NmrA-like family domain-containing protein 1 (Nmral1), Mus musculus [Q8K2T1] (entries 1 to 167 of 334)

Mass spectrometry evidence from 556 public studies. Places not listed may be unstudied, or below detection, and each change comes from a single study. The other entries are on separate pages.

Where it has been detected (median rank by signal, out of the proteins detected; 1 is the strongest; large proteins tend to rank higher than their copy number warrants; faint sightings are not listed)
• midbrain: #300 of 5100 (1 study)
• neocortex: #310 of 5100 (1 study)
• bone marrow inflammatory monocytes: #450 of 6700 (1 study)
• pancreatic epithelial cells: #450 of 5400 (1 study)
• embryonic cerebral cortex: #490 of 6200 (2 studies, 370 to 610)
• bone marrow pro/pre-B cells: #500 of 4200 (1 study)
• retinal progenitor cells: #560 of 4700 (1 study)
• neuroblastoma tumor: #770 of 8200 (2 studies, 560 to 980)
• spinal cord stem cell cultures: #630 of 4900 (1 study)
• hematopoietic progenitor cells: #750 of 6600 (1 study)
• lung adenocarcinoma cells: #710 of 5500 (1 study)
• head: #740 of 5800 (1 study)
• somites: #850 of 7500 (1 study)
• anterior presomitic mesoderm: #900 of 7500 (1 study)
• posterior presomitic mesoderm: #920 of 7400 (1 study)
• NSC-34 cells: #910 of 6300 (1 study)
• Hoxb8 progenitor cells: #820 of 4800 (1 study)
• femur: #1000 of 6200 (1 study)
• pancreatic cancer cells: #1100 of 7100 (1 study)
• embryo head: #1100 of 7400 (1 study)
• RAW264.7 cells: #950 of 5300 (3 studies, 480 to 1100)
• neural progenitor cells: #650 of 2400 (3 studies, 530 to 800)
• pelvis: #1000 of 6100 (1 study)
• J774A.1 cells: #1000 of 5900 (1 study)
• forearm bone: #1100 of 6400 (1 study)
• tail tendon: #670 of 2300 (1 study)
• immortalized bone marrow-derived macrophages: #950 of 4400 (5 studies, 710 to 2600)
• spleen: #1200 of 6300 (12 studies, middle half 940 to 1300)
• ventral tegmental area: #830 of 3200 (1 study)
• reticulocytes: #660 of 2000 (1 study)
• RAW264.7 cells (Mus musculus with Streptococcus suis): #780 of 2800 (1 study)
• thalamus: #1400 of 8800 (1 study)
• inhibitory forebrain neurons: #920 of 3800 (1 study)
• splenic red pulp macrophages: #1200 of 6400 (1 study)
• embryo: #1100 of 5400 (2 studies)
• bone marrow: #1000 of 4400 (4 studies, 500 to 1100)
• N9 microglia: #1200 of 6300 (1 study)
• thymus: #1400 of 7800 (3 studies, 1000 to 1800)
• synovial fluid cells: #880 of 3100 (1 study)
• spinal cord neural stem cells: #1200 of 5400 (1 study)
• MIN6 cells: #1200 of 5600 (2 studies, 560 to 1900)
• preMegE bone marrow progenitors: #1100 of 4200 (1 study)
• Hoxb8-derived neutrophils: #1000 of 3900 (1 study)
• γδT17 cells: #1300 of 6100 (1 study)
• spinal cord macrophages: #1500 of 8400 (1 study)
• blood basophils: #1000 of 3700 (1 study)
• BMA3.1A7 cells: #1300 of 5500 (1 study)
• LSK hematopoietic stem and progenitor cells: #670 of 1500 (1 study)
• Th2 cells: #1500 of 7200 (2 studies, 1400 to 1600)
• microglia: #1400 of 6300 (7 studies, 830 to 2300)
• calvaria: #1200 of 4600 (1 study)
• immortalized macrophages: #1200 of 4900 (1 study)
• nucleus accumbens: #1300 of 5400 (1 study)
• ovary: #1500 of 6900 (2 studies, 1100 to 1900)
• LM3 cells: #1400 of 5800 (1 study)
• cortical neurons (Mus musculus with West Nile virus): #1200 of 4800 (1 study)
• cortical neurons: #1300 of 4900 (9 studies, middle half 1200 to 1600)
• MEF cells: #1300 of 5100 (1 study)
• lung tumor: #1300 of 5000 (2 studies, 600 to 1900)
• pancreatic cancer organoids: #1300 of 5100 (1 study)
• cortical cultures: #930 of 2700 (2 studies, 330 to 1500)
• blood progenitor cells: #1700 of 8300 (1 study)
• cortical projection neurons: #690 of 1400 (1 study)
• preCFU-E bone marrow progenitors: #1200 of 4400 (1 study)
• lens fiber cells: #890 of 2300 (1 study)
• IMG microglial cells: #1600 of 7700 (2 studies, 1400 to 1900)
• cardiac outflow tract: #1500 of 6200 (1 study)
• forebrain: #1600 of 7600 (1 study)
• peritoneal mast cells: #1300 of 4700 (1 study)
• lymph node T cells: #1600 of 7000 (1 study)
• Hoxb8-derived macrophages: #1200 of 4300 (1 study)
• bone marrow monocytes: #1200 of 4100 (1 study)
• AML cells: #1400 of 5600 (1 study)
• skin fibroblasts: #1400 of 5400 (1 study)
• hematopoietic stem cells: #750 of 1500 (3 studies, 560 to 1900)
• large intestine: #1700 of 7300 (1 study)
• MH22a cells: #1600 of 6300 (1 study)
• lineage-negative bone marrow cells: #1300 of 4000 (1 study)
• spinal cord: #1100 of 3300 (5 studies, 960 to 2000)
• NIH-3T3 cells: #1400 of 4900 (7 studies, 1300 to 2800)
• cancer-associated fibroblasts: #1500 of 5500 (1 study)
• forebrain excitatory neurons: #1400 of 4700 (1 study)
• cortical cultures (Mus musculus with Human alphaherpesvirus 1): #1300 of 4100 (1 study)
• mIMCD-3 cells: #1400 of 5100 (2 studies, 1300 to 1600)
• dentate gyrus: #1300 of 3800 (2 studies, 1200 to 1300)
• intestinal crypts: #1300 of 4100 (1 study)
• mammary tumor cells: #1100 of 2800 (2 studies, 980 to 1200)
• pancreas: #1800 of 7400 (2 studies, 1600 to 2000)
• corpus callosum: #1500 of 5100 (2 studies, 1100 to 1900)
• C2C12 cells: #1600 of 6100 (2 studies, 1400 to 1800)
• late 2-cell embryo: #1500 of 5200 (2 studies, 1400 to 1600)
• marginal zone B cells: #1500 of 4900 (1 study)
• splenic marginal zone B cells: #1500 of 4900 (1 study)
• neural stem cells: #1300 of 4000 (3 studies, 610 to 1500)
• neural retina: #1700 of 6200 (2 studies, 1300 to 2100)
• stomach: #1800 of 7700 (3 studies, 1800 to 3900)
• Hoxb8-FL cells: #1100 of 2600 (1 study)
• pluripotent stem cells: #1800 of 7000 (1 study)
• T cells: #1700 of 6100 (3 studies, 720 to 2500)
• bEnd.3 cells: #1600 of 5300 (2 studies, 1500 to 1600)
• iKras PDAC cells: #1500 of 5100 (1 study)
• dorsal root ganglion macrophages: #920 of 1900 (1 study)
• fibroblasts: #1700 of 6400 (2 studies, 1500 to 1900)
• spleen B cells: #1700 of 5900 (2 studies, 1000 to 2300)
• cortex: #1600 of 5400 (2 studies, 1400 to 1800)
• brain: #1600 of 5500 (38 studies, middle half 1400 to 2000)
• MII oocytes: #1600 of 5200 (2 studies, 1500 to 1700)
• cerebellum: #1300 of 3500 (10 studies, middle half 1300 to 1500)
• lens: #1200 of 3100 (2 studies, 1000 to 1500)
• preosteoclasts: #1700 of 5600 (1 study)
• fetal liver HSPCs: #1400 of 3800 (1 study)
• late 1-cell embryo: #1600 of 5200 (2 studies, 1500 to 1700)
• gonadal adipose tissue: #1800 of 6400 (1 study)
• CD4+ T cells: #1900 of 7100 (7 studies, 1400 to 2200)
• hypothalamus: #1800 of 6200 (6 studies, 780 to 3100)
• bone marrow neutrophils: #1400 of 4000 (3 studies, 860 to 1500)
• lung neutrophils: #1400 of 4000 (2 studies, 1300 to 1600)
• gastruloids: #1600 of 5000 (1 study)
• spermatocytes: #1900 of 7000 (1 study)
• embryonic fibroblasts: #1800 of 6400 (21 studies, middle half 1700 to 2200)
• peritoneal macrophages: #1900 of 6800 (1 study)
• brainstem: #1700 of 5000 (2 studies, 1400 to 1900)
• striatum: #1700 of 5100 (7 studies, 340 to 1900)
• B16-F10 cells: #2100 of 7400 (1 study)
• LLC cells: #1800 of 5500 (1 study)
• activated splenocytes: #1700 of 5000 (1 study)
• cortical astrocytes: #2000 of 6500 (1 study)
• pancreatic islets: #2100 of 7200 (4 studies, 1800 to 2300)
• NCU10K cells: #1500 of 3600 (1 study)
• T-cell blasts: #1600 of 4100 (1 study)
• podocytes: #2100 of 7400 (1 study)
• BV-2 cells: #1900 of 6200 (3 studies, 1800 to 3100)
• frontal cortex: #1600 of 4200 (1 study)
• embryonic stem cells: #1800 of 5000 (24 studies, middle half 1600 to 2100)
• bone marrow-derived macrophages: #1900 of 5600 (8 studies, middle half 1600 to 2000)
• subcutaneous adipose tissue: #2000 of 6200 (2 studies, 1500 to 2400)
• Ba/F3 cells: #1700 of 4900 (3 studies, 1600 to 1800)
• primary neurons: #2400 of 9200 (1 study)
• B cells: #2000 of 6000 (3 studies, 1200 to 2400)
• blood plasma: #1300 of 2400 (1 study)
• adipose tissue: #2100 of 6500 (1 study)
• MPC3 cells: #1300 of 2500 (1 study)
• Th17 cells: #2000 of 6000 (1 study)
• diaphragm: #2100 of 6100 (1 study)
• muscle stem cells: #2200 of 6900 (1 study)
• hippocampus: #1800 of 4500 (34 studies, middle half 1400 to 2200)
• cultured microglia: #2200 of 7000 (1 study)
• liver sinusoidal endothelial cells: #2100 of 6500 (1 study)
• cerebral cortex: #1900 of 5000 (13 studies, middle half 1600 to 2000)
• B16 cells: #2000 of 5600 (1 study)
• lung fibroblasts: #2300 of 7100 (1 study)
• oocytes and preimplantation embryos: #1400 of 2600 (1 study)
• forepaw: #1600 of 3500 (1 study)
• CD8+ T cells: #2200 of 6800 (11 studies, middle half 1600 to 3700)
• visceral adipose tissue: #2200 of 6300 (2 studies, 1900 to 2400)
• mast cells: #2200 of 6600 (1 study)
• peritoneal exudate cells: #1900 of 4700 (1 study)
• intestine: #2400 of 7600 (3 studies, 2100 to 2600)
• blastocyst: #2000 of 5200 (2 studies, 1400 to 2700)
• hepatocytes: #2500 of 7600 (3 studies, 2100 to 3800)
• C2C12 myoblasts: #1200 of 1700 (1 study)
• activated B cells: #2600 of 7800 (2 studies, 2500 to 2600)
• skeletal muscle: #2100 of 5100 (4 studies, 1500 to 2800)
• colon epithelial cells: #2400 of 6800 (3 studies, 1900 to 2500)
• AML12 cells: #1900 of 4100 (3 studies, 1400 to 1900)
• distal colon: #2300 of 6000 (1 study)
• Neuro-2a cells: #2500 of 6900 (3 studies, 2200 to 3000)